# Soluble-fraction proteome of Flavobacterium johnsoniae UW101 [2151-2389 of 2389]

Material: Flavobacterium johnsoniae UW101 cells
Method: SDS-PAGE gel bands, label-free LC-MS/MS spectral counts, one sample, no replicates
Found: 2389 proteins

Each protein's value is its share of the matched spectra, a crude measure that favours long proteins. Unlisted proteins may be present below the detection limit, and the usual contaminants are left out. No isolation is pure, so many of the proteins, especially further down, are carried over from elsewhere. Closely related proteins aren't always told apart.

gene	accession	description	share (ppm)
Fjoh_4210	A5FC57	LUD domain-containing protein	56
Fjoh_4277	A5FBX6	Uncharacterized protein	56
Fjoh_0918	A5FLF9	Uncharacterized protein	56
Fjoh_4455	A5FBG0	DUF983 domain-containing protein	56
Fjoh_0875	A5FLL6	NAD-dependent epimerase/dehydratase	56
Fjoh_4533	A5FB82	Cyclic nucleotide-binding protein	56
Fjoh_1583	A5FJK7	Transcriptional regulator, Crp/Fnr family	56
Fjoh_3669	A5FDN4	N-acetyltransferase	56
Fjoh_3876	A5FD32	Uncharacterized protein	56
bioA	A5FLS6	Adenosylmethionine-8-amino-7-oxononanoate aminotransferase	56
Fjoh_2196	A5FHV1	Export-related chaperone CsaA	56
Fjoh_0809	A5FLS5	Beta-ketoacyl synthase	56
Fjoh_0882	A5FLK7	PAS/PAC sensor protein	56
Fjoh_1374	A5FK59	Kynurenine formamidase	56
tadA	A5FJQ9	tRNA-specific adenosine deaminase	56
Fjoh_1574	A5FJL5	Prolyl 4-hydroxylase alpha subunit domain-containing protein	56
Fjoh_1656	A5FJC8	Deoxyribose-phosphate aldolase	56
Fjoh_4114	A5FCE8	GH141-like insertion domain-containing protein	56
Fjoh_1667	A5FJC4	ABC transporter related	56
Fjoh_1305	A5FKC4	(R)-citramalate synthase	56
Fjoh_4745	A5FAM4	3'-phosphate/5'-hydroxy nucleic acid ligase	56
Fjoh_1785	A5FIZ4	Uncharacterized protein	56
Fjoh_2037	A5FIA2	Asparaginase	56
Fjoh_4730	A5FAP0	Exonuclease, RNase T and DNA polymerase III	56
Fjoh_4694	A5FAS5	ArsR family transcriptional regulator	56
Fjoh_2782	A5FG68	DUF2853 family protein	56
Fjoh_1284	A5FKF6	Transcriptional regulator, XRE family	56
Fjoh_4247	A5FC11	Candidate polygalacturonase Glycoside hydrolase family 28	56
Fjoh_4248	A5FC12	Pectinesterase	56
Fjoh_3075	A5FFC1	Type II restriction enzyme	56
Fjoh_4166	A5FC98	STAS/SEC14 domain-containing protein	56
Fjoh_4136	A5FCC3	Pesticidal protein Cry7Aa	56
Fjoh_3441	A5FEB6	Transporter	56
Fjoh_4113	A5FCE7	Oxidoreductase domain protein	56
Fjoh_3567	A5FDY4	Response regulator receiver protein	56
Fjoh_3668	A5FDN3	Uncharacterized protein	56
Fjoh_3679	A5FDN0	Uncharacterized protein	56
Fjoh_4104	A5FCF3	Glycoside hydrolase	56
Fjoh_3787	A5FDC7	Response regulator receiver protein	56
Fjoh_3800	A5FDB0	Zinc-dependent metalloprotease	56
Fjoh_3903	A5FD01	Hydrogenase assembly chaperone hypC/hupF	56
Fjoh_0528	A5FMK8	DUF4440 domain-containing protein	56
Fjoh_0497	A5FMN2	Helix-turn-helix-domain containing protein, AraC type	56
Fjoh_4143	A5FCB4	AAA ATPase, central domain protein	56
Fjoh_0222	A5FNF4	ECF subfamily RNA polymerase sigma-24 subunit	56
Fjoh_1678	A5FJA3	Carbonic anhydrase/acetyltransferase isoleucine patch superfamily-like protein	56
Fjoh_1710	A5FJ78	ATPase	56
Fjoh_1839	A5FIU8	Transcriptional regulator, AraC family	56
Fjoh_3274	A5FET5	Glycoside hydrolase family 19 catalytic domain-containing protein	56
Fjoh_3341	A5FEK7	Glyoxalase/bleomycin resistance protein/dioxygenase	56
Fjoh_4340	A5FBS9	Uncharacterized protein	56
Fjoh_4397	A5FBL5	Uncharacterized protein	56
Fjoh_4464	A5FBF1	Diacylglycerol kinase	56
Fjoh_4913	A5FA57	Signal transduction histidine kinase, LytS	56
Fjoh_4917	A5FA55	DinB-like domain-containing protein	56
Fjoh_2324	A5FHG6	Helix-turn-helix-domain containing protein, AraC type	56
Fjoh_1094	A5FKY8	Thioesterase superfamily protein	56
Fjoh_1036	A5FL44	Candidate alpha-glycosyltransferase Glycosyltransferase family 4	56
Fjoh_0712	A5FM20	Transcriptional regulator	56
Fjoh_0670	A5FM63	2-keto-3-deoxy-phosphogluconate aldolase	56
Fjoh_0653	A5FM77	Restriction endonuclease type II NgoFVII C-terminal B3-like DNA-binding domain-containing protein	56
Fjoh_0113	A5FNR6	Transcriptional regulator, HxlR family	56
Fjoh_2978	A5FFM3	phospholipase D	56
hypA	A5FD03	Hydrogenase maturation factor HypA	56
Fjoh_4922	A5FA44	Plasmid pRiA4b Orf3-like domain-containing protein	56
Fjoh_4952	A5FA16	Transcriptional regulator, AraC family	56
Fjoh_1043	A5FL51	Beta-carotene 15,15'-monooxygenase	56
Fjoh_1079	A5FL03	Candidate beta-glycosyltransferase Glycosyltransferase family 2	56
Fjoh_0449	A5FMT4	ABC transporter permease	56
Fjoh_0433	A5FMV3	Sodium/hydrogen exchanger	56
Fjoh_2093	A5FI53	Nonribosomal peptide synthetase	56
Fjoh_4871	A5FAA1	Transcriptional regulator, Crp/Fnr family	56
Fjoh_2342	A5FHF7	Hypothetical lipoprotein	56
Fjoh_0086	A5FNU0	Adenosylcobinamide kinase	56
Fjoh_4693	A5FAS4	Uncharacterized protein	56
Fjoh_3190	A5FF17	Phosphatidylglycerol lysyltransferase	56
Fjoh_3981	A5FCS6	Hypothetical lipoprotein	56
Fjoh_1588	A5FJJ6	TonB-dependent receptor	56
Fjoh_2230	A5FHQ4	DUF4350 domain-containing protein	56
Fjoh_3511	A5FE51	Hypothetical lipoprotein	56
Fjoh_1772	A5FJ09	Peptidase E	56
Fjoh_1874	A5FIR7	Hypothetical lipoprotein	56
Fjoh_0323	A5FN57	DegT/DnrJ/EryC1/StrS aminotransferase	56
Fjoh_0412	A5FMW4	HAD-superfamily hydrolase, subfamily IA, variant 1	56
Fjoh_4760	A5FAL0	DUF306 domain-containing protein	56
Fjoh_0288	A5FN94	PorV/PorQ family protein	56
Fjoh_1541	A5FJP1	Heavy metal transport/detoxification protein	56
Fjoh_2946	A5FFQ0	Anti-sigma K factor RskA C-terminal domain-containing protein	56
Fjoh_4250	A5FC14	Candidate d-4,5-unsaturated beta-glycuronidase Glycoside hydrolase family 105	56
Fjoh_1977	A5FIG1	Two component, sigma54 specific, transcriptional regulator, Fis family	56
Fjoh_0543	A5FMJ0	histidine kinase	56
Fjoh_1369	A5FK71	DUF4407 domain-containing protein	56
Fjoh_4082	A5FCI3	Hypothetical lipoprotein	56
Fjoh_0208	A5FNG9	Endonuclease/exonuclease/phosphatase	56
Fjoh_0798	A5FLU4	Proprotein convertase, P	56
Fjoh_2738	A5FGA6	DUF1569 domain-containing protein	56
Fjoh_2605	A5FGN9	NUDIX hydrolase	56
Fjoh_3680	A5FDN1	Hypothetical lipoprotein	56
Fjoh_0483	A5FMP7	ABC3 transporter permease C-terminal domain-containing protein	56
Fjoh_4762	A5FAL2	Letm1 RBD domain-containing protein	56
Fjoh_4885	A5FA78	FAD dependent oxidoreductase	56
Fjoh_4925	A5FA47	Transcriptional regulator, TetR family	56
Fjoh_2801	A5FG42	Spermine synthase	56
Fjoh_4040	A5FCM1	PepSY-associated TM helix domain protein	56
Fjoh_4531	A5FB96	DNA polymerase III subunit gamma/tau	56
Fjoh_4486	A5FBD7	DUF1579 domain-containing protein	56
Fjoh_2737	A5FGB5	DUF4294 domain-containing protein	56
Fjoh_3210	A5FEY9	Peptidase M56, BlaR1	56
Fjoh_4959	A5FA11	Candidate alpha-glycosidase Glycoside hydrolase family 97	56
rpmE2	A5FNT0	50S ribosomal protein L31	56
Fjoh_1812	A5FIW9	Cell division protein FtsQ	56
Fjoh_3273	A5FET4	Hypothetical lipoprotein	56
Fjoh_1270	A5FKG1	Acid protease	56
Fjoh_1863	A5FIS2	8-amino-7-oxononanoate synthase	56
thrB	A5FGQ8	Homoserine kinase	56
Fjoh_0848	A5FLN2	Tetratricopeptide TPR_2 repeat protein	56
Fjoh_3498	A5FE56	Nucleotide modification associated domain-containing protein	56
Fjoh_4060	A5FCK6	Anaerobic ribonucleoside-triphosphate reductase activating protein	56
Fjoh_1407	A5FK33	Hypothetical lipoprotein	56
Fjoh_4068	A5FCJ7	Flagellin biosynthesis protein FlgD	56
Fjoh_4294	A5FBX5	Efflux transporter, RND family, MFP subunit	56
Fjoh_1777	A5FJ14	Hypothetical lipoprotein	56
Fjoh_3415	A5FEE1	OmpA/MotB domain protein	56
Fjoh_0174	A5FNL0	Hypothetical lipoprotein	56
Fjoh_1522	A5FJS1	DUF3078 domain-containing protein	56
Fjoh_1179	A5FKQ3	Beta-lactamase	56
Fjoh_3127	A5FF77	SusC-like TonB-dependent receptor	56
Fjoh_2422	A5FH62	MetA-pathway of phenol degradation	56
thiC	A5FJH8	Phosphomethylpyrimidine synthase	56
fpaP	A5FIF5	Proline iminopeptidase	56
Fjoh_2891	A5FFW4	Hypothetical lipoprotein	56
sprC	A1E5U3	SprC	56
Fjoh_3126	A5FF76	RagB/SusD domain protein	56
Fjoh_1726	A5FJ66	3-deoxy-D-manno-octulosonic acid transferase	56
Fjoh_1893	A5FIP8	Zoocin A peptidase family M23	56
Fjoh_1314	A5FKB8	SusC-like TonB-dependent receptor	56
Fjoh_2531	A5FGV4	Uncharacterized protein	56
Fjoh_4551	A5FB72	Redoxin domain protein	56
Fjoh_1435	A5FK08	Hypothetical lipoprotein	56
Fjoh_2879	A5FFW7	histidine kinase	56
Fjoh_4940	A5FA28	Hypothetical lipoprotein	56
Fjoh_4431	A5FBI2	Candidate dextranase Glycoside hydrolase family 66	56
Fjoh_2275	A5FHL7	OmpA/MotB domain protein	56
Fjoh_2180	A5FHV3	isocitrate dehydrogenase (NADP(+))	56
Fjoh_2741	A5FGA9	Hydrolase or acyltransferase (Alpha/beta hydrolase superfamily)-like protein	56
Fjoh_2227	A5FHR9	DUF58 domain-containing protein	56
Fjoh_2851	A5FFZ2	NADH:ubiquinone reductase (non-electrogenic)	56
Fjoh_2389	A5FHB0	Peptidase S8 and S53, subtilisin, kexin, sedolisin	56
Fjoh_0561	A5FMH4	Hypothetical lipoprotein	56
Fjoh_0547	A5FMH8	Secretion system C-terminal sorting domain-containing protein	56
Fjoh_1689	A5FJA2	Outer membrane chaperone Skp (OmpH)	56
Fjoh_0447	A5FMT2	Methyltransferase	56
Fjoh_3324	A5FEN6	Carbohydrate binding module family 6 protein	56
Fjoh_3307	A5FEP9	Glucose sorbosone dehydrogenase	56
Fjoh_1670	A5FJB1	Efflux transporter, RND family, MFP subunit	56
Fjoh_1880	A5FIR1	Outer membrane protein beta-barrel domain-containing protein	56
Fjoh_4279	A5FBX8	Short-chain dehydrogenase/reductase SDR	56
Fjoh_2679	A5FGG2	Hypothetical lipoprotein	56
Fjoh_4639	A5FAY8	Molybdopterin-synthase adenylyltransferase	56
Fjoh_4371	A5FBP5	Uncharacterized protein	56
Fjoh_0123	A5FNQ8	histidine kinase	56
Fjoh_0363	A5FN25	CoA-binding domain-containing protein	56
Fjoh_0475	A5FMQ4	Cyclic nucleotide-binding protein	56
Fjoh_0617	A5FMB3	GspE-like type II secretion system ATPase	56
Fjoh_0701	A5FM26	Roadblock/LC7 family protein	56
Fjoh_1285	A5FKF7	GCN5-related N-acetyltransferase	56
Fjoh_1605	A5FJI0	DNA-3-methyladenine glycosylase I	56
Fjoh_2119	A5FI30	GCN5-related N-acetyltransferase	56
Fjoh_2213	A5FHS2	Pyruvate carboxyltransferase	56
Fjoh_2483	A5FH05	Transcriptional regulator, HxlR family	56
nnrD	A5FGT0	ADP-dependent (S)-NAD(P)H-hydrate dehydratase	56
glgB	A5FG99	1,4-alpha-glucan branching enzyme GlgB	56
Fjoh_3109	A5FFA0	Candidate beta-D-/alpha-L-glycosidase Glycoside hydrolase family 43	56
Fjoh_3125	A5FF75	Glycoside hydrolase family 92	56
Fjoh_3187	A5FF14	Alkaline phosphatase	56
Fjoh_3883	A5FD26	Candidate beta-xylosidase Glycoside hydrolase family 3	56
Fjoh_4075	A5FCJ0	Candidate beta-glycosidase Glycoside hydrolase family 2	56
Fjoh_2068	A5FI74	Uncharacterized protein	56
Fjoh_3247	A5FEV4	Leucine-rich repeat-containing protein, typical subtype	56
Fjoh_4820	A5FAE5	DUF5009 domain-containing protein	56
Fjoh_4454	A5FBF9	DUF983 domain-containing protein	56
Fjoh_4681	A5FAU7	DUF2314 domain-containing protein	56
Fjoh_1214	A5FKM5	Anti-FecI sigma factor, FecR	56
Fjoh_1625	A5FJG7	Candidate polysaccharide deacetylase Carbohydrate esterase family 4	56
Fjoh_0268	A5FNA9	6-carboxy-5,6,7,8-tetrahydropterin synthase	56
Fjoh_2166	A5FHW7	Uncharacterized protein	56
Fjoh_2188	A5FHW1	Xylose isomerase domain protein TIM barrel	56
Fjoh_2919	A5FFT8	Type I restriction enzyme R protein N-terminal domain-containing protein	56
remC	A5FNG2	RemC Candidate alpha-glycosyltransferase Glycosyltransferase family 4	56
Fjoh_1847	A5FIT9	Hypothetical lipoprotein	56
Fjoh_5048	A5F9S1	ABC-type Na+ efflux pump permease component-like protein	56
nuoM	A5FKK8	NADH dehydrogenase subunit M	56
Fjoh_1815	A5FIX2	GatB/Yqey domain protein	56
Fjoh_4148	A5FCB9	DKNYY family protein	56
Fjoh_4981	A5F9Y9	DUF4295 domain-containing protein	56
Fjoh_2390	A5FH94	2-nitropropane dioxygenase, NPD	56
Fjoh_0191	A5FNJ1	Heavy metal translocating P-type ATPase	56
Fjoh_4118	A5FCD6	Short-chain dehydrogenase/reductase SDR	56
Fjoh_4477	A5FBE7	Uncharacterized protein	56
Fjoh_1276	A5FKG7	Tetratricopeptide repeat protein	56
Fjoh_4483	A5FBD4	Uncharacterized protein	56
Fjoh_2682	A5FGG5	Phage Tail Collar domain protein	56
Fjoh_2288	A5FHJ9	Hypothetical lipoprotein	56
aroK	A5FNY2	Shikimate kinase	56
groES	A5FIT6	Co-chaperonin GroES	56
Fjoh_1589	A5FJJ7	Hypothetical lipoprotein	56
Fjoh_2314	A5FHH3	Outer membrane protein beta-barrel domain-containing protein	56
Fjoh_0603	A5FMD3	PKD domain containing protein	56
proB	A5FEC3	Glutamate 5-kinase	56
Fjoh_3915	A5FCZ6	Hypothetical lipoprotein	56
Fjoh_4120	A5FCD8	5-oxopent-3-ene-1,2,5-tricarboxylate decarboxylase	56
Fjoh_4548	A5FB69	Uncharacterized protein	56
Fjoh_0296	A5FN84	Methyltransferase domain-containing protein	56
Fjoh_3244	A5FEW5	Phospholipase/Carboxylesterase	56
Fjoh_3733	A5FDG9	Cyclic nucleotide-binding protein	56
Fjoh_4994	A5F9X5	Undecaprenyl-phosphate galactose phosphotransferase	56
Fjoh_1282	A5FKF4	Transcriptional regulator, LysR family	56
Fjoh_0241	A5FNE1	Outer membrane protein beta-barrel domain-containing protein	56
Fjoh_2541	A5FGU5	Urease accessory protein UreH-like transmembrane domain-containing protein	56
Fjoh_0838	A5FLN8	DUF805 domain-containing protein	56
Fjoh_5053	A5F9R6	ABC transport system permease protein	56
Fjoh_4653	A5FAW7	Cysteine synthase	56
Fjoh_4637	A5FAY6	Molybdopterin adenylyltransferase	56
Fjoh_4736	A5FAN0	Uncharacterized protein	56
Fjoh_2167	A5FHW8	Aminotransferase, class I and II	56
Fjoh_3378	A5FEH7	Candidate beta-galactosidase Glycoside hydrolase family 2	56
Fjoh_3522	A5FE33	Candidate esterase Carbohydrate esterase family 1	56
Fjoh_4129	A5FCD1	Secreted protein	56
Fjoh_4157	A5FCA9	Knr4/Smi1-like domain-containing protein	56
Fjoh_2030	A5FIA9	Two component transcriptional regulator, LytTR family	56
Fjoh_3985	A5FCT0	D-methionine transport system permease protein MetI	56
Fjoh_4000	A5FCR3	Helix-turn-helix-domain containing protein, AraC type	56
Fjoh_4617	A5FB00	NAD(P)H dehydrogenase (Quinone)	56
Fjoh_0064	A5FNW5	TIGR01777 family protein	56
Fjoh_0298	A5FN86	Glycosyl transferase-like protein	56
Fjoh_0640	A5FMA1	Putative beta-lactamase-inhibitor-like PepSY-like domain-containing protein	56
Fjoh_4663	A5FAW1	Transcription termination factor Rho	56
Fjoh_3921	A5FCY6	Candidate polysaccharide-forming beta-glycosyltransferase Glycosyltransferase family 2	56
Fjoh_0076	A5FNW2	Uncharacterized protein	56